**YDR338C, Uncharacterized transporter YDR338C, Saccharomyces cerevisiae**

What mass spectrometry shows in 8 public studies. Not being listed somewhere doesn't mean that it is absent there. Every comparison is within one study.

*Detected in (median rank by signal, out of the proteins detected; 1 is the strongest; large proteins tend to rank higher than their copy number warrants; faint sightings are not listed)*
cultured cells — rank 2400 of 4100 (3 studies, 1700 to 3000)

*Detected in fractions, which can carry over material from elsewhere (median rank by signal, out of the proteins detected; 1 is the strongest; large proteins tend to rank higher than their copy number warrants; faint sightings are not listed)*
cultured cells, 6,000 g pellet — rank 370 of 4000 (1 study)
cultured cells, vacuolar membrane — rank 440 of 2600 (1 study)
cultured cells, 3,000 g pellet — rank 820 of 3900 (1 study)

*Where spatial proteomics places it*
plasma membrane — yeast cells

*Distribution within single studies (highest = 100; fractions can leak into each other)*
fractions of cultured cells: 6,000 g pellet 100, 3,000 g pellet 54, 12,000 g pellet 8, 24,000 g pellet 5, down to 1,000 g pellet 3

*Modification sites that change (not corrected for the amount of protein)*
S101 phosphorylation (Q05497): Saccharomyces cerevisiae BY4741 cells | starvation vs exponential growth | 2.8x higher (n=2)
S113 phosphorylation (Q05497): Saccharomyces cerevisiae wild-type cells grown in synthetic dextrose complete medium | nitrogen starvation vs exponential growth, wild type | 2.3x lower (n=6)
S134 phosphorylation (Q05497): Saccharomyces cerevisiae cells grown in synthetic dextrose complete medium | rapamycin for 1 h vs untreated, in npr1 deletion cells | 2.3x higher (n=3)